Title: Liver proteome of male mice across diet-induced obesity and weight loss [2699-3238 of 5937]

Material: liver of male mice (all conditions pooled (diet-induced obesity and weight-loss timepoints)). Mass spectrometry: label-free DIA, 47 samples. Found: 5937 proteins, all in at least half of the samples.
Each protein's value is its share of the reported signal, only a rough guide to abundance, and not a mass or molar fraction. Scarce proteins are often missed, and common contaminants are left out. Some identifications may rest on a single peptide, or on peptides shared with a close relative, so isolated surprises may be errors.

Pex19: 24 ppm; Uncharacterized protein C2orf72 homolog (Q9CYS6): 24 ppm; Myh1: 24 ppm; Lsm7: 24 ppm; Ifih1: 24 ppm; Gsk3b: 24 ppm; Clpb: 24 ppm; Mcat: 24 ppm; Lyn: 24 ppm.
Coa7: 24 ppm; Srd5a1: 24 ppm; Prxl2c: 24 ppm; Mrpl24: 24 ppm; Xpot: 24 ppm; Slc27a4: 24 ppm; Hsbp1: 24 ppm; Mrpl10: 24 ppm; Arfgef1: 24 ppm.
Zyx: 24 ppm; Tmem177: 24 ppm; Yy1: 24 ppm; Hccs: 24 ppm; Timm9: 24 ppm; Sf3b6: 24 ppm; Ig kappa chain V-II region 26-10 (P01631): 24 ppm; Oas1a: 24 ppm; Mrpl19: 24 ppm.
Fbxo6: 24 ppm; Acbd3: 24 ppm; Flii: 24 ppm; Ddah2: 24 ppm; Snap47: 24 ppm; Gba1: 24 ppm; Nck1: 24 ppm; Eif2b1: 24 ppm; Fhl1: 24 ppm.
Arglu1: 24 ppm; Aldoc: 24 ppm; Stx5: 24 ppm; Capg: 24 ppm; Ptpmt1: 24 ppm; Napsa: 24 ppm; Clptm1l: 24 ppm; Ifi204: 24 ppm; Nup155: 24 ppm.
Ppp5c: 24 ppm; Rab22a: 24 ppm; Sqstm1: 24 ppm; Mrps25: 24 ppm; Palld: 24 ppm; Dguok: 24 ppm; Tor1a: 24 ppm; Ube4a: 24 ppm; Ldhb: 24 ppm.
Fxr1: 24 ppm; Inhca: 24 ppm; Wdfy1: 24 ppm; Gatd1: 24 ppm; Rhot1: 23 ppm; Steap3: 23 ppm; Ppm1f: 23 ppm; Hnf4a: 23 ppm; Pfn3: 23 ppm.
Npc1: 23 ppm; Rnaset2a/Rnaset2b: 23 ppm; Arih1: 23 ppm; Plin4: 23 ppm; Lpgat1: 23 ppm; Fetub: 23 ppm; Yme1l1: 23 ppm; Helz2: 23 ppm; Fam234a: 23 ppm.
Farp1: 23 ppm; Mbnl1: 23 ppm; Snrpb2: 23 ppm; Cd2ap: 23 ppm; Lamtor2: 23 ppm; Rab35: 23 ppm; Ngly1: 23 ppm; Pck2: 23 ppm; Bclaf1: 23 ppm.
Zswim8: 23 ppm; Csrp3: 23 ppm; Ccar1: 23 ppm; Atxn2l: 23 ppm; Stard4: 23 ppm; Ralb: 23 ppm; Pisd: 23 ppm; Bak1: 23 ppm; Adprs: 23 ppm.
Tns3: 23 ppm; Tom1: 23 ppm; Inpp5f: 23 ppm; Acsl3: 23 ppm; Smarcb1: 23 ppm; Gpld1: 23 ppm; Tjp3: 23 ppm; Ehd4: 23 ppm; Letmd1: 23 ppm.
Dpp9: 23 ppm; Esyt2: 23 ppm; Gadd45gip1: 23 ppm; Znrd2: 23 ppm; Ddx42: 23 ppm; Romo1: 23 ppm; Gna11: 23 ppm; Thumpd1: 23 ppm; Atp6v1f: 23 ppm.
Zc3h15: 23 ppm; Huwe1: 23 ppm; C5: 23 ppm; Pgpep1: 22 ppm; Ctbp1: 22 ppm; Lsm14a: 22 ppm; Larp4b: 22 ppm; Xrn2: 22 ppm; Exosc2: 22 ppm.
Rnf185: 22 ppm; Chmp3: 22 ppm; Rars2: 22 ppm; Mmgt1: 22 ppm; Yif1b: 22 ppm; Usp15: 22 ppm; Mrpl13: 22 ppm; Lrba: 22 ppm; Atp2b2: 22 ppm.
Gns: 22 ppm; Pea15: 22 ppm; Psme4: 22 ppm; Ube2h: 22 ppm; Chd4: 22 ppm; Hs1bp3: 22 ppm; Gna13: 22 ppm; Mrpl43: 22 ppm; Arsa: 22 ppm.
Snrpc: 22 ppm; Slc2a9: 22 ppm; Rab9b: 22 ppm; Tbrg4: 22 ppm; Hmga1: 22 ppm; Mrps35: 22 ppm; Phka1: 22 ppm; Cmc2: 22 ppm; Ogfr: 22 ppm.
Ank3: 22 ppm; Pin1: 22 ppm; Mcu: 22 ppm; Dnm3: 22 ppm; Csnk2a2: 22 ppm; Kif1c: 22 ppm; Mrpl1: 22 ppm; Prrc2c: 22 ppm; Tmtc1: 22 ppm.
Epb41l2: 22 ppm; Slc16a10: 22 ppm; Xirp2: 22 ppm; Nudt8: 22 ppm; Psmg2: 22 ppm; Taok1: 22 ppm; Glyr1: 22 ppm; Nxf1: 22 ppm; Tppp: 22 ppm.
Gcsh: 22 ppm; Fam114a2: 22 ppm; Mcrip1: 22 ppm; Mrpl15: 22 ppm; Msr1: 22 ppm; Tm9sf1: 22 ppm; Txndc15: 22 ppm; Rpa3: 22 ppm; Ado: 22 ppm.
Cyfip2: 22 ppm; Hmbs: 21 ppm; Fcsk: 21 ppm; Mrpl47: 21 ppm; Ptges2: 21 ppm; Chac2: 21 ppm; Slc35a3: 21 ppm; Tmem70: 21 ppm; Tap1: 21 ppm.
Mrpl50: 21 ppm; Nubp1: 21 ppm; Nudt16: 21 ppm; Cul5: 21 ppm; Psmb9: 21 ppm; Ccdc51: 21 ppm; Commd2: 21 ppm; Rela: 21 ppm; Dr1: 21 ppm.
Gorasp1: 21 ppm; Pnn: 21 ppm; Ptpn1: 21 ppm; Faf1: 21 ppm; Ig kappa chain V-V region HP 123E6 (P01646): 21 ppm; Tsg101: 21 ppm; Adpgk: 21 ppm; Cadm1: 21 ppm; Siae: 21 ppm.
Nhp2: 21 ppm; Alg10b: 21 ppm; Gprin3: 21 ppm; Smc3: 21 ppm; Pfdn5: 21 ppm; Isoc2b: 21 ppm; Prkra: 21 ppm; Rab13: 21 ppm; Ig kappa chain V-V region HP R16.7 (P01644): 21 ppm.
Anxa1: 21 ppm; Usp24: 21 ppm; Pik3r4: 21 ppm; Rcc2: 21 ppm; Mtres1: 21 ppm; Erc1: 21 ppm; Rpe: 21 ppm; Sypl1: 21 ppm; Washc4: 21 ppm.
Cyp7a1: 21 ppm; Phkb: 21 ppm; Sap18: 21 ppm; Vasp: 21 ppm; Map1lc3b: 21 ppm; Thtpa: 21 ppm; Supv3l1: 21 ppm; Tap2: 21 ppm; Neo1: 21 ppm.
Slco1a4: 21 ppm; Rpp25l: 21 ppm; Cmpk2: 21 ppm; Trnt1: 20 ppm; Msi2: 20 ppm; Ppp6c: 20 ppm; Adss1: 20 ppm; Cox7a2l: 20 ppm; Pls1: 20 ppm.
Sdhaf2: 20 ppm; Serhl: 20 ppm; Ube3a: 20 ppm; Tmem43: 20 ppm; Wdr45: 20 ppm; Ensa: 20 ppm; Ppp6r1: 20 ppm; Dock1: 20 ppm; Vps16: 20 ppm.
Slc25a44: 20 ppm; Armc1: 20 ppm; St6gal1: 20 ppm; Nemf: 20 ppm; Gtf2i: 20 ppm; Zbtb20: 20 ppm; Thoc3: 20 ppm; Rab4a: 20 ppm; Tln2: 20 ppm.
Fn3krp: 20 ppm; Tsnax: 20 ppm; Sat2: 20 ppm; Dap: 20 ppm; Vma22: 20 ppm; Ube2b: 20 ppm; Naa10: 20 ppm; Nhlrc2: 20 ppm; Cask: 20 ppm.
Hdgfl2: 20 ppm; Sult1b1: 20 ppm; Dnase2: 20 ppm; Clca3a1: 20 ppm; Arrb1: 20 ppm; Slc25a23: 20 ppm; Fbxo3: 20 ppm; Baiap2l1: 20 ppm; Acbd6: 20 ppm.
Mrpl4: 20 ppm; Ppme1: 20 ppm; Plekhf1: 20 ppm; Mrpl46: 20 ppm; Mtatp6: 20 ppm; Yif1a: 20 ppm; Lsm12: 20 ppm; Emc10: 20 ppm; Rpl22l1: 20 ppm.
Lsm2: 20 ppm; Tpm2: 20 ppm; Itm2b: 20 ppm; Os9: 20 ppm; Saysd1: 20 ppm; Cfi: 20 ppm; Map7: 20 ppm; Smap1: 20 ppm; Gatm: 20 ppm.
Myo1d: 20 ppm; Lrat: 20 ppm; Trmt10c: 20 ppm; Vps28: 20 ppm; Grb7: 20 ppm; Phka2: 19 ppm; Bdh2: 19 ppm; Ig gamma-3 chain C region (P03987): 19 ppm; Nubpl: 19 ppm.
Bola2: 19 ppm; Mrpl28: 19 ppm; Abhd10: 19 ppm; M6pr: 19 ppm; Ncstn: 19 ppm; Srxn1: 19 ppm; Wasl: 19 ppm; Sec16a: 19 ppm; Rad21: 19 ppm.
Gdap2: 19 ppm; Epm2aip1: 19 ppm; Rufy3: 19 ppm; Stk24: 19 ppm; Cdh1: 19 ppm; Gga1: 19 ppm; Kpna6: 19 ppm; Uqcc4: 19 ppm; Rabep2: 19 ppm.
Sra1: 19 ppm; Nt5c3a: 19 ppm; Cyp20a1: 19 ppm; Napg: 19 ppm; Pde12: 19 ppm; Unc119b: 19 ppm; Trappc2l: 19 ppm; Reep3: 19 ppm; Col5a1: 19 ppm.
Mtif2: 19 ppm; Pdcl3: 19 ppm; Chkb: 19 ppm; Psmg1: 19 ppm; Mrps14: 19 ppm; Rbm42: 19 ppm; Ctnnbl1: 19 ppm; Gtpbp1: 19 ppm; Marco: 19 ppm.
Rbmxl1: 19 ppm; Nudt6: 19 ppm; Lamb2: 19 ppm; Fmo2: 19 ppm; Slc3a2: 19 ppm; Bin1: 19 ppm; Fam91a1: 19 ppm; Septin8: 19 ppm; Akt2: 19 ppm.
Chmp1a: 19 ppm; Tmem106b: 19 ppm; Mindy3: 19 ppm; Prmt5: 19 ppm; Xrcc6: 19 ppm; Etnk2: 19 ppm; Vti1b: 19 ppm; Mrps7: 19 ppm; Ppp1r2: 19 ppm.
Gng5: 19 ppm; Sf3b4: 19 ppm; Dcaf1: 19 ppm; Chmp2a: 19 ppm; S100a6: 19 ppm; Bri3bp: 19 ppm; Ei24: 19 ppm; Vamp7: 19 ppm; Diablo: 19 ppm.
Tlcd1: 19 ppm; Vamp5: 19 ppm; Atp6v1d: 19 ppm; Commd6: 18 ppm; Akr1b8: 18 ppm; Scyl2: 18 ppm; Nmnat1: 18 ppm; Apoc4: 18 ppm; Abcf3: 18 ppm.
Drap1: 18 ppm; Tlcd2: 18 ppm; Nol3: 18 ppm; Adck5: 18 ppm; Rbm17: 18 ppm; Mfn1: 18 ppm; Mlxipl: 18 ppm; Gnl1: 18 ppm; Stk38: 18 ppm.
Nid2: 18 ppm; Cyp4a10: 18 ppm; Tiprl: 18 ppm; Chmp6: 18 ppm; Farp2: 18 ppm; Fcer1g: 18 ppm; Pigk: 18 ppm; Inpp5d: 18 ppm; Afg3l1: 18 ppm.
Cstf2: 18 ppm; Cbx1: 18 ppm; Cutc: 18 ppm; Asrgl1: 18 ppm; Smpdl3a: 18 ppm; Fermt3: 18 ppm; Dctn3: 18 ppm; Ubl4a: 18 ppm; Abhd12: 18 ppm.
Ube2v2: 18 ppm; Gigyf2: 18 ppm; Psip1: 18 ppm; Csnk1d: 18 ppm; Cdc42ep1: 18 ppm; Phkg2: 18 ppm; Tm9sf2: 18 ppm; Myef2: 18 ppm; Smc1a: 18 ppm.
Abca8b: 18 ppm; Wdr82: 18 ppm; Rarres2: 18 ppm; Ergic3: 18 ppm; Sez6l: 18 ppm; Hexim1: 18 ppm; Inpp1: 18 ppm; Ppih: 18 ppm; Guk1: 18 ppm.
Lrrfip2: 18 ppm; Mrps6: 18 ppm; Pde3a: 18 ppm; Ppp6r2: 18 ppm; Tyw1: 18 ppm; Hint3: 18 ppm; Msh3: 18 ppm; Glg1: 18 ppm; Gfra1: 18 ppm.
Pnkd: 18 ppm; Abhd3: 18 ppm; Setd3: 18 ppm; Ppp2r5a: 18 ppm; Arhgef1: 18 ppm; Vamp3: 18 ppm; Ig heavy chain V region 6.96 (P18528): 18 ppm; Celsr3: 18 ppm; Moxd1: 18 ppm.
Gopc: 18 ppm; Clip2: 18 ppm; Rrp1b: 18 ppm; Stx18: 18 ppm; Slc25a32: 18 ppm; Phykpl: 18 ppm; Trabd: 18 ppm; Pf4: 18 ppm; Fip1l1: 18 ppm.
Abcc3: 18 ppm; Arfgef2: 18 ppm; Pqbp1: 18 ppm; Vps26c: 18 ppm; Ago2: 17 ppm; Phf5a: 17 ppm; Grb14: 17 ppm; Nfic: 17 ppm; Flot2: 17 ppm.
Dennd10: 17 ppm; Usp7: 17 ppm; Slc66a2: 17 ppm; Tprkb: 17 ppm; Yes1: 17 ppm; Pkn1: 17 ppm; Fadd: 17 ppm; Ppp4r2: 17 ppm; Cd9: 17 ppm.
Fam3c: 17 ppm; Odr4: 17 ppm; Pja1: 17 ppm; Mrpl44: 17 ppm; Ndrg1: 17 ppm; Pnpla8: 17 ppm; Adcy9: 17 ppm; Gcgr: 17 ppm; Cdkn2aip: 17 ppm.
Ube2j1: 17 ppm; Dnajb12: 17 ppm; Sc5d: 17 ppm; Cirbp: 17 ppm; Myh14: 17 ppm; Arap1: 17 ppm; Atp6v0a1: 17 ppm; Pi4k2a: 17 ppm; Polr2f: 17 ppm.
Kpna1: 17 ppm; Nmrk1: 17 ppm; Nfib: 17 ppm; Smarca5: 17 ppm; Gmpr2: 17 ppm; Isyna1: 17 ppm; Smarcc2: 17 ppm; Supt4h1a/Supt4h1b: 17 ppm; Ik: 17 ppm.
Cstf1: 17 ppm; Sppl2a: 17 ppm; Tasor: 17 ppm; Bcs1l: 17 ppm; Cdadc1: 17 ppm; Tcerg1: 17 ppm; Brk1: 17 ppm; Ceacam2: 17 ppm; Lamtor5: 17 ppm.
Ig kappa chain V-V region L6 (P01638): 17 ppm; Golga2: 17 ppm; Yipf5: 17 ppm; Lgalsl: 17 ppm; Cdc5l: 17 ppm; Osbpl9: 17 ppm; Psph: 17 ppm; Rai14: 17 ppm; Dctn1: 17 ppm.
Lancl2: 17 ppm; Znf326: 17 ppm; Ldlr: 17 ppm; Prps2: 17 ppm; Prkaca: 17 ppm; Znfx1: 17 ppm; Miga2: 17 ppm; Mtfr1l: 17 ppm; Ireb2: 17 ppm.
F9: 17 ppm; Rpl37: 17 ppm; Pfkp: 17 ppm; Pawr: 17 ppm; Mrto4: 17 ppm; Babam2: 17 ppm; Alk: 17 ppm; Gjb2: 17 ppm; Atpaf2: 17 ppm.
Apip: 17 ppm; Lgals8: 17 ppm; Nup160: 17 ppm; Scamp4: 17 ppm; Cox17: 17 ppm; Pelo: 17 ppm; Marchf6: 17 ppm; Fdx2: 17 ppm; Mrps26: 17 ppm.
Parl: 17 ppm; Rabac1: 17 ppm; Tcea3: 17 ppm; Dtd1: 17 ppm; Ybx3: 17 ppm; Nherf2: 17 ppm; Bin2: 17 ppm; Acp2: 17 ppm; Rpusd3: 17 ppm.